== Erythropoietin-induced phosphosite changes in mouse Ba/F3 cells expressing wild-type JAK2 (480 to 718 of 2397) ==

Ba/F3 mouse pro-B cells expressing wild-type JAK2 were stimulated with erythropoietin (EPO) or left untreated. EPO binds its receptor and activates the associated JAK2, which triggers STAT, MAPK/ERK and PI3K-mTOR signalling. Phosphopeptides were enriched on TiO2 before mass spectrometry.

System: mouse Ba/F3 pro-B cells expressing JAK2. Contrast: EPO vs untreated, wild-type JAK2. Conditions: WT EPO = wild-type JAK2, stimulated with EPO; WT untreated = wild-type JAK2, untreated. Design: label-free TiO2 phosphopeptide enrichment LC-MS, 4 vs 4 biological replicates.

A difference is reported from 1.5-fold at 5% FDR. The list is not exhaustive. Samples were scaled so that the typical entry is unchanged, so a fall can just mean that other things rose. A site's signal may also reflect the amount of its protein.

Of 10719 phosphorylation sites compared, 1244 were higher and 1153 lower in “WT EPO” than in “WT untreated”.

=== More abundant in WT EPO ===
* Nop56 S554 Nucleolar protein 56 [Q9D6Z1] | 4.8x, q=0.002
* Q80WR5 S22 UPF0688 protein C1orf174 homolog | 4.7x, q=0.003
* Bod1l T2890 Biorientation of chromosomes in cell division protein 1-like 1 [E9Q6J5] | 4.7x, q=0.04
* Dennd4c S971 DENN domain-containing protein 4C [A6H8H2] | 4.7x, q=0.008
* Spen S188 Msx2-interacting protein [Q62504] | 4.7x, q=0.005
* Pcm1 S384 Pericentriolar material 1 protein [Q9R0L6] | 4.6x, q=0.01
* Prrc2a S1104 Protein PRRC2A [Q7TSC1] | 4.6x, q=0.02
* Rtf1 S65 RNA polymerase-associated protein RTF1 homolog [A2AQ19] | 4.6x, q=0.004
* Bclaf1 S196 Bcl-2-associated transcription factor 1 [Q8K019] | 4.6x, q=0.003
* Rhbdf2 S113 Inactive rhomboid protein 2 [Q80WQ6] | 4.6x, q=0.002
* Hdgf S107 Hepatoma-derived growth factor [P51859] | 4.6x, q=0.006
* Chd1 S1619 Chromodomain-helicase-DNA-binding protein 1 [P40201] | 4.5x, q=0.004
* Cbx5 S93 Chromobox protein homolog 5 [Q61686] | 4.5x, q=0.008
* Larp1 T762 La-related protein 1 [Q6ZQ58] | 4.5x, q=0.04
* Senp3 S102 Sentrin-specific protease 3 [Q9EP97] | 4.5x, q=0.003
* Dnmt1 S254 DNA (cytosine-5)-methyltransferase 1 [P13864] | 4.5x, q=0.03
* Cdk11b S47 Cyclin-dependent kinase 11B [P24788] | 4.5x, q=0.05
* Hp1bp3 T51 Heterochromatin protein 1-binding protein 3 [Q3TEA8] | 4.4x, q=0.05
* Eif4b S422 Eukaryotic translation initiation factor 4B [Q8BGD9] | 4.4x, q=0.008
* Phf3 S1909 PHD finger protein 3 [B2RQG2] | 4.4x, q=0.002
* Vapa S166 Vesicle-associated membrane protein-associated protein A [Q9WV55] | 4.3x, q=0.04
* Larp1 T765 La-related protein 1 [Q6ZQ58] | 4.3x, q=0.04
* Eif4b S425 Eukaryotic translation initiation factor 4B [Q8BGD9] | 4.3x, q=0.002
* Tbc1d4 S761 TBC1 domain family member 4 [Q8BYJ6] | 4.3x, q=0.005
* Inpp5d S889 Phosphatidylinositol 3,4,5-trisphosphate 5-phosphatase 1 [Q9ES52] | 4.3x, q=0.006
* Srgap2 S206 SLIT-ROBO Rho GTPase-activating protein 2 [Q91Z67] | 4.3x, q=0.009
* Phip S1315 PH-interacting protein [Q8VDD9] | 4.3x, q=0.02
* Nadk S48 NAD kinase [P58058] | 4.3x, q=0.03
* Rrp1b S705 Ribosomal RNA processing protein 1 homolog B [Q91YK2] | 4.2x, q=0.002
* Stmn1 S25 Stathmin [P54227] | 4.2x, q=0.003
* Mrtfb S66 Myocardin-related transcription factor B [P59759] | 4.2x, q=0.002
* Cers2 S341 Ceramide synthase 2 [Q924Z4] | 4.2x, q=0.03
* Prkd2 S197 Serine/threonine-protein kinase D2 [Q8BZ03] | 4.2x, q=0.01
* Atm S1987 Serine-protein kinase ATM [Q62388] | 4.2x, q=0.02
* Phactr4 T146 Phosphatase and actin regulator 4 [Q501J7] | 4.1x, q=0.009
* Szt2 S1641 KICSTOR complex protein SZT2 [A2A9C3] | 4.1x, q=0.007
* Snrnp27 S63 U4/U6.U5 small nuclear ribonucleoprotein 27 kDa protein [Q8K194] | 4.1x, q=0.009
* Taf9 S149 Transcription initiation factor TFIID subunit 9 [Q8VI33] | 4.1x, q=0.02
* Kif22 S558 Kinesin-like protein KIF22 [Q3V300] | 4.1x, q=0.002
* Atn1 S881 Atrophin-1 [O35126] | 4.1x, q=0.02
* Raver1 S290 Ribonucleoprotein PTB-binding 1 [Q9CW46] | 4x, q=0.01
* Polr1f S318 DNA-directed RNA polymerase I subunit RPA43 [Q78WZ7] | 4x, q=0.003
* Arhgef40 S1485 Rho guanine nucleotide exchange factor 40 [Q3UPH7] | 4x, q=0.002
* H1-4 S187 Histone H1.4 [P43274] | 4x, q=0.006
* Numa1 S1974 Nuclear mitotic apparatus protein 1 [E9Q7G0] | 4x, q=0.009
* Dnajc2 T48 DnaJ homolog subfamily C member 2 [P54103] | 3.9x, q=0.001
* Dnajc2 S49 DnaJ homolog subfamily C member 2 [P54103] | 3.9x, q=0.003
* Sh3gl1 S288 Endophilin-A2 [Q62419] | 3.9x, q=0.03
* Rpl23a S43 Large ribosomal subunit protein uL23 [P62751] | 3.9x, q=0.003
* Cdkn2aip S124 CDKN2A-interacting protein [Q8BI72] | 3.9x, q=0.001
* Gab2 Y603 GRB2-associated-binding protein 2 [Q9Z1S8] | 3.9x, q=0.005
* Tbc1d4 S758 TBC1 domain family member 4 [Q8BYJ6] | 3.9x, q=0.005
* Dock2 T1674 Dedicator of cytokinesis protein 2 [Q8C3J5] | 3.9x, q=0.002
* Smarcad1 S79 SWI/SNF-related matrix-associated actin-dependent regulator of chromatin subfamily A containing DEAD/H box 1 [Q04692] | 3.9x, q=0.003
* Slc9a1 S707 Sodium/hydrogen exchanger 1 [Q61165] | 3.8x, q=0.005
* Cenpa S16 Histone H3-like centromeric protein A [O35216] | 3.8x, q=0.007
* Rbm15 S674 RNA-binding protein 15 [Q0VBL3] | 3.8x, q=0.002
* Ppfibp1 S957 Liprin-beta-1 [Q8C8U0] | 3.8x, q=0.002
* Plekhg3 S1136 Pleckstrin homology domain-containing family G member 3 [Q4VAC9] | 3.8x, q=0.0006
* Gab2 S620 GRB2-associated-binding protein 2 [Q9Z1S8] | 3.8x, q=0.008

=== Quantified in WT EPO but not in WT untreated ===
* Rpap1 S266 RNA polymerase II-associated protein 1 [Q80TE0] | 4/4 replicates
* Tpr S1730 Nucleoprotein TPR [F6ZDS4] | 4/4 replicates
* Acin1 S583 Apoptotic chromatin condensation inducer in the nucleus [Q9JIX8] | 4/4 replicates
* Cul4b S82 Cullin-4B [A2A432] | 4/4 replicates
* Rfc4 S28 Replication factor C subunit 4 [Q99J62] | 4/4 replicates
* Cdca8 S175 Borealin [Q8BHX3] | 4/4 replicates
* Mast3 S943 Microtubule-associated serine/threonine-protein kinase 3 [Q3U214] | 4/4 replicates
* Mylk S355 Myosin light chain kinase, smooth muscle [Q6PDN3] | 4/4 replicates
* Eps15l1 S253 Epidermal growth factor receptor substrate 15-like 1 [Q60902] | 4/4 replicates
* Crtc2 S90 CREB-regulated transcription coactivator 2 [Q3U182] | 4/4 replicates
* Ppp1r18 S125 and/or S134 Phostensin [Q8BQ30] | 4/4 replicates
* Rab44 T530 Ras-related protein Rab-44 [Q8CB87] | 4/4 replicates
* Hnrnpa3 S112 Heterogeneous nuclear ribonucleoprotein A3 [Q8BG05] | 4/4 replicates
* Utp14a S432 U3 small nucleolar RNA-associated protein 14 homolog A [Q640M1] | 4/4 replicates
* Hnrnpc S247 Heterogeneous nuclear ribonucleoproteins C1/C2 [Q9Z204] | 4/4 replicates
* Prr12 S1727 Proline-rich protein 12 [E9PYL2] | 4/4 replicates
* Kdm5b S1384 Lysine-specific demethylase 5B [Q80Y84] | 4/4 replicates
* Dcp2 S246 and/or S247 m7GpppN-mRNA hydrolase [Q9CYC6] | 4/4 replicates
* Eya3 S237 Protein phosphatase EYA3 [P97480] | 4/4 replicates
* Htt S1841 Huntingtin [P42859] | 4/4 replicates
* Hlcs S73 Biotin--protein ligase [Q920N2] | 4/4 replicates
* Gtf2i S823 General transcription factor II-I [Q9ESZ8] | 4/4 replicates
* Itgax S912 and/or T919 Integrin alpha-X [Q9QXH4] | 4/4 replicates
* Cenpc S79 Centromere protein C [P49452] | 4/4 replicates
* Dnajc17 S112 DnaJ homolog subfamily C member 17 [Q91WT4] | 4/4 replicates
* Dhx16 S143 DEAH-box helicase 16 [Q05BH3] | 4/4 replicates
* Bptf S585 Bromodomain PHD finger transcription factor [A2A654] | 4/4 replicates
* Nck1 S91 SH2/SH3 adapter protein Nck1 [Q99M51] | 4/4 replicates
* Unkl S15 Putative E3 ubiquitin-protein ligase UNKL [Q5FWH2] | 4/4 replicates
* Pnn S457 Pinin [O35691] | 4/4 replicates
* Arhgap4 S683 Rho GTPase activating protein 4 [Q3TE27] | 4/4 replicates
* Khsrp S56 Far upstream element-binding protein 2 [Q3U0V1] | 4/4 replicates
* Prrc2a S889 Protein PRRC2A [Q7TSC1] | 4/4 replicates
* Ddx3x S606 ATP-dependent RNA helicase DDX3X [Q62167] | 4/4 replicates
* Triobp S638 TRIO and F-actin-binding protein [Q99KW3] | 4/4 replicates
* Lig1 S907 DNA ligase 1 [P37913] | 4/4 replicates
* Cxxc1 S114 CXXC-type zinc finger protein 1 [Q9CWW7] | 4/4 replicates
* Tpr S2118 Nucleoprotein TPR [F6ZDS4] | 4/4 replicates
* Xpc S395 and/or S397 DNA repair protein complementing XP-C cells homolog [P51612] | 4/4 replicates
* Slc25a5 S42 ADP/ATP translocase 2 [P51881] | 4/4 replicates
* Fv4 S677 Retrovirus-related Env polyprotein from Fv-4 locus [P11370] | 4/4 replicates
* Zc3h14 S331 Zinc finger CCCH domain-containing protein 14 [Q8BJ05] | 4/4 replicates
* Ttc7b S159 Tetratricopeptide repeat protein 7B [E9Q6P5] | 4/4 replicates
* Anln S259 Anillin [Q8K298] | 4/4 replicates
* Lcp1 S7 Plastin-2 [Q61233] | 4/4 replicates
* Eif2ak2 S110 Interferon-induced, double-stranded RNA-activated protein kinase [Q03963] | 4/4 replicates
* Myo1g S998 Unconventional myosin-Ig [Q5SUA5] | 4/4 replicates
* Usp9x S1600 Ubiquitin carboxyl-terminal hydrolase 9X [P70398] | 4/4 replicates
* Hells S745 Lymphocyte-specific helicase [Q60848] | 4/4 replicates
* Bak1 S19 Bcl-2 homologous antagonist/killer [O08734] | 4/4 replicates
* Hnrnpll S107 Heterogeneous nuclear ribonucleoprotein L-like [Q921F4] | 4/4 replicates
* Znf830 S342 Zinc finger protein 830 [Q8R1N0] | 4/4 replicates
* Kif15 S1141 Kinesin-like protein KIF15 [Q6P9L6] | 4/4 replicates
* Slc20a2 S268 Sodium-dependent phosphate transporter 2 [Q80UP8] | 4/4 replicates
* Secisbp2l S897 Selenocysteine insertion sequence-binding protein 2-like [Q6A098] | 4/4 replicates
* Recql4 S256 ATP-dependent DNA helicase Q4 [Q75NR7] | 4/4 replicates
* Kdm6b T639 Lysine-specific demethylase 6B [Q5NCY0] | 4/4 replicates
* Hdgfl2 S239 Hepatoma-derived growth factor-related protein 2 [Q3UMU9] | 4/4 replicates
* Nipbl T599 Nipped-B-like protein [Q6KCD5] | 4/4 replicates

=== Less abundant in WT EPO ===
* Chd8 S2202 Chromodomain-helicase-DNA-binding protein 8 [Q09XV5] | 3.8x, q=0.03
* Dock2 S1782 Dedicator of cytokinesis protein 2 [Q8C3J5] | 3.8x, q=0.04
* Sec16a S1030 Protein transport protein Sec16A [E9QAT4] | 3.8x, q=0.002
* Aff4 S698 and/or S701 AF4/FMR2 family member 4 [Q9ESC8] | 3.8x, q=0.002
* Hirip3 S575 HIRA-interacting protein 3 [Q8BLH7] | 3.7x, q=0.002
* Fkbp15 S310 FK506-binding protein 15 [Q6P9Q6] | 3.7x, q=0.01
* Frmd6 S522 FERM domain-containing protein 6 [Q8C0V9] | 3.7x, q=0.0004
* Leo1 S631 RNA polymerase-associated protein LEO1 [Q5XJE5] | 3.7x, q=0.0007
* Spn S357 Leukosialin [P15702] | 3.6x, q=0.002
* Mki67 S1114 Proliferation marker protein Ki-67 [E9PVX6] | 3.6x, q=0.04
* Cebpe S188 CCAAT/enhancer-binding protein epsilon [Q6PZD9] | 3.6x, q=0.05
* Tcof1 S1242 Treacle protein [O08784] | 3.6x, q=0.05
* Tmem131 S1338 Transmembrane protein 131 [O70472] | 3.6x, q=0.003
* Tmem131 S1341 Transmembrane protein 131 [O70472] | 3.6x, q=0.003
* Ksr1 S297 Kinase suppressor of Ras 1 [Q61097] | 3.6x, q=0.006
* Znf687 S266 Zinc finger protein 687 [Q9D2D7] | 3.6x, q=0.03
* Sptbn1 S2318 Spectrin beta chain, non-erythrocytic 1 [Q62261] | 3.6x, q=0.002
* Ncapg T1003 Non-SMC condensin I complex, subunit G [E9PWG6] | 3.5x, q=0.005
* Nusap1 T323 Nucleolar and spindle-associated protein 1 [Q9ERH4] | 3.5x, q=0.002
* Nusap1 S318 Nucleolar and spindle-associated protein 1 [Q9ERH4] | 3.5x, q=0.002
* Ncoa1 S570 Nuclear receptor coactivator 1 [P70365] | 3.5x, q=0.02
* Zc3hc1 S410 Zinc finger C3HC-type protein 1 [Q80YV2] | 3.5x, q=0.04
* Znf638 S560 and/or S562 Zinc finger protein 638 [Q61464] | 3.5x, q=0.002
* Hdgfl2 S640 Hepatoma-derived growth factor-related protein 2 [Q3UMU9] | 3.4x, q=0.0007
* Senp3 S206 Sentrin-specific protease 3 [Q9EP97] | 3.4x, q=0.001
* Anln S293 Anillin [Q8K298] | 3.4x, q=0.003
* Vps50 S494 Syndetin [Q8CI71] | 3.4x, q=0.0003
* Dpf2 S244 Zinc finger protein ubi-d4 [Q61103] | 3.4x, q=0.02
* Asap1 S732 Arf-GAP with SH3 domain, ANK repeat and PH domain-containing protein 1 [Q9QWY8] | 3.4x, q=0.02
* Mink1 S720 Misshapen-like kinase 1 [Q9JM52] | 3.4x, q=0.007
* Tjp2 S186 Tight junction protein 2 [Q9Z0U1] | 3.4x, q=0.03
* Zfp644 S1185 Zinc finger protein 644 [E9QA22] | 3.3x, q=0.02
* Fancm T1378 and/or S1379 and/or S1381 Fanconi anemia group M protein homolog [Q8BGE5] | 3.3x, q=0.007
* Gata1 S128 Erythroid transcription factor [P17679] | 3.3x, q=0.03
* Ncor1 S1772 Nuclear receptor corepressor 1 [Q60974] | 3.3x, q=0.05
* Pus10 S82 tRNA pseudouridine synthase Pus10 [Q9D3U0] | 3.3x, q=0.04
* Frmd6 S525 FERM domain-containing protein 6 [Q8C0V9] | 3.3x, q=0.001
* Sfswap S863 Splicing factor, suppressor of white-apricot homolog [Q3USH5] | 3.3x, q=0.03
* Slc23a2 S644 Solute carrier family 23 member 2 [Q9EPR4] | 3.3x, q=0.03
* Uhrf2 S668 E3 ubiquitin-protein ligase UHRF2 [Q7TMI3] | 3.3x, q=0.004
* Bysl S169 Bystin [O54825] | 3.2x, q=0.006
* Sipa1l1 S255 Signal-induced proliferation-associated 1-like protein 1 [Q8C0T5] | 3.2x, q=0.04
* Srsf9 S217 Serine/arginine-rich splicing factor 9 [Q9D0B0] | 3.2x, q=0.02
* Exosc5 S20 Exosome complex component RRP46 [Q9CRA8] | 3.2x, q=0.04
* Rprd2 S947 and/or S949 Regulation of nuclear pre-mRNA domain-containing protein 2 [Q6NXI6] | 3.2x, q=0.004
* Zcchc8 S423 Zinc finger CCHC domain-containing protein 8 [Q9CYA6] | 3.2x, q=0.04
* Acaca S29 Acetyl-CoA carboxylase 1 [Q5SWU9] | 3.2x, q=0.03
* Eif4g2 T507 Eukaryotic translation initiation factor 4 gamma 2 [Q62448] | 3.1x, q=0.006
* Dennd1b S571 DENN domain-containing protein 1B [Q3U1T9] | 3.1x, q=0.004
* Rnf168 S479 E3 ubiquitin-protein ligase RNF168 [Q80XJ2] | 3.1x, q=0.0006
* Srsf10 S156 Serine/arginine-rich splicing factor 10 [Q9R0U0] | 3.1x, q=0.01
* Llgl1 S989 Lethal(2) giant larvae protein homolog 1 [Q80Y17] | 3.1x, q=0.007
* Golph3 S35 Golgi phosphoprotein 3 [Q9CRA5] | 3.1x, q=0.01
* Gramd1a S265 Protein Aster-A [Q8VEF1] | 3.1x, q=0.009
* Cblb S521 E3 ubiquitin-protein ligase CBL-B [Q3TTA7] | 3x, q=0.002
* Apex1 S18 DNA repair nuclease/redox regulator APEX1 [P28352] | 3x, q=0.0004
* Srsf1 S234 and/or S238 Serine/arginine-rich splicing factor 1 [Q6PDM2] | 3x, q=0.03
* Fyb1 S28 FYN-binding protein 1 [O35601] | 3x, q=0.003
* Scrib S1206 Protein scribble homolog [Q80U72] | 3x, q=0.009
* Ranbp2 S2079 E3 SUMO-protein ligase RanBP2 [Q9ERU9] | 3x, q=0.002

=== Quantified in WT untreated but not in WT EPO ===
* Chd8 T1984 Chromodomain-helicase-DNA-binding protein 8 [Q09XV5] | 4/4 replicates
* Tmcc2 S467 Transmembrane and coiled-coil domains protein 2 [Q80W04] | 4/4 replicates
* Dvl2 S4 Segment polarity protein dishevelled homolog DVL-2 [Q60838] | 4/4 replicates
* Zfp870 S540 and/or S541 Zinc finger protein 870 [J3QMA4] | 4/4 replicates
* Dop1b S719 Protein DOP1B [Q3UHQ6] | 4/4 replicates
* Prr12 T1295 and/or S1299 Proline-rich protein 12 [E9PYL2] | 4/4 replicates
* Plekho2 T296 Pleckstrin homology domain-containing family O member 2 [Q8K124] | 4/4 replicates
* Lst1 Y86 Leukocyte-specific transcript 1 protein [O08843] | 4/4 replicates
* Zmynd8 S453 Zinc finger, MYND-type containing 8 [Q3UH28] | 4/4 replicates
* Mki67 S2255 Proliferation marker protein Ki-67 [E9PVX6] | 4/4 replicates
* Calm1 S82 Calmodulin [P62204] | 4/4 replicates
* Pdlim5 T110 PDZ and LIM domain protein 5 [Q8CI51] | 4/4 replicates
* Rab44 T404 Ras-related protein Rab-44 [Q8CB87] | 4/4 replicates
* Atad2 S924 ATPase family AAA domain-containing protein 2 [Q8CDM1] | 4/4 replicates
* Tom1 S376 Target of Myb1 membrane trafficking protein [O88746] | 4/4 replicates
* Slc52a3 S265 Solute carrier family 52, riboflavin transporter, member 3 [Q9D6X5] | 4/4 replicates
* Caprin1 S3 Caprin-1 [Q60865] | 4/4 replicates
* Bltp1 S1432 and/or S1436 Bridge-like lipid transfer protein family member 1 [A2AAE1] | 4/4 replicates
* Fam178a S550 Protein FAM178A [E9Q839] | 4/4 replicates
* Kidins220 S1385 Kinase D-interacting substrate of 220 kDa [E9Q9B7] | 4/4 replicates
* Clk4 S33 Dual specificity protein kinase CLK4 [O35493] | 4/4 replicates
* Ing5 S118 Inhibitor of growth protein 5 [Q9D8Y8] | 4/4 replicates
* Trim24 S668 Transcription intermediary factor 1-alpha [Q64127] | 4/4 replicates
* Map7d1 S401 MAP7 domain-containing protein 1 [A2AJI0] | 4/4 replicates
* Hsph1 S509 Heat shock protein 105 kDa [Q61699] | 4/4 replicates
* Eif4b S359 Eukaryotic translation initiation factor 4B [Q8BGD9] | 4/4 replicates
* Brd8 S694 Bromodomain-containing protein 8 [Q8R3B7] | 4/4 replicates
* Znf318 S1993 Zinc finger protein 318 [Q99PP2] | 4/4 replicates
* Cracd S571 Capping protein-inhibiting regulator of actin dynamics [Q5PR69] | 4/4 replicates
* Rapgef1 S473 CRK SH3-binding GNRP [Q91ZZ2] | 4/4 replicates
* Krit1 S274 and/or S277 Krev interaction trapped protein 1 [Q6S5J6] | 4/4 replicates
* Stim2 S526 Stromal interaction molecule 2 [P83093] | 4/4 replicates
* Zfpm1 S289 Zinc finger protein ZFPM1 [O35615] | 4/4 replicates
* U2surp S236 U2 snRNP-associated SURP motif-containing protein [Q6NV83] | 4/4 replicates
* U2surp S238 U2 snRNP-associated SURP motif-containing protein [Q6NV83] | 4/4 replicates
* Sqstm1 S182 Sequestosome-1 [Q64337] | 4/4 replicates
* Svil S1181 and/or S1190 Supervillin [Q8K4L3] | 4/4 replicates
* Pag1 S63 Phosphoprotein associated with glycosphingolipid-enriched microdomains 1 [Q3U1F9] | 4/4 replicates
* Ssx2ip S537 and/or S541 Afadin- and alpha-actinin-binding protein [Q8VC66] | 4/4 replicates
* Baz2b S1600 Bromodomain adjacent to zinc finger domain protein 2B [A2AUY4] | 4/4 replicates
* Pcyt1b S350 Choline-phosphate cytidylyltransferase B [Q811Q9] | 4/4 replicates
* Pcyt1b S346 Choline-phosphate cytidylyltransferase B [Q811Q9] | 4/4 replicates
* Sltm S1011 SAFB-like transcription modulator [Q8CH25] | 4/4 replicates
* Wdr11 S209 WD repeat-containing protein 11 [Q8K1X1] | 4/4 replicates
* Ubn1 S690 Ubinuclein-1 [Q4G0F8] | 4/4 replicates
* Eef2 T435 Elongation factor 2 [P58252] | 4/4 replicates
* Zhx2 T439 Zinc fingers and homeoboxes protein 2 [Q8C0C0] | 4/4 replicates
* Cep192 T367 Centrosomal protein 192 [E9Q4Y4] | 4/4 replicates
* Golga3 S1388 Golgin subfamily A member 3 [P55937] | 4/4 replicates
* Mybl2 S411 Myb-related protein B [P48972] | 4/4 replicates
* Clint1 S171 Clathrin interactor 1 [Q99KN9] | 4/4 replicates
* Rbm15b T529 Putative RNA-binding protein 15B [Q6PHZ5] | 4/4 replicates
* Fam53a S265 Protein FAM53A [E9PV82] | 4/4 replicates
* Ptpn21 S658 Protein-tyrosine-phosphatase [Q62136] | 4/4 replicates
* Itgb1bp1 S25 Integrin beta-1-binding protein 1 [O35671] | 4/4 replicates
* Exo1 S737 Exonuclease 1 [Q9QZ11] | 4/4 replicates
* Cep350 S1582 and/or S1585 Centrosome-associated protein 350 [E9Q309] | 4/4 replicates
* Cdk12 S640 Cyclin-dependent kinase 12 [Q14AX6] | 4/4 replicates
* Ywhae S46 14-3-3 protein epsilon [P62259] | 4/4 replicates
* Rnf214 S27 RING finger protein 214 [Q8BFU3] | 4/4 replicates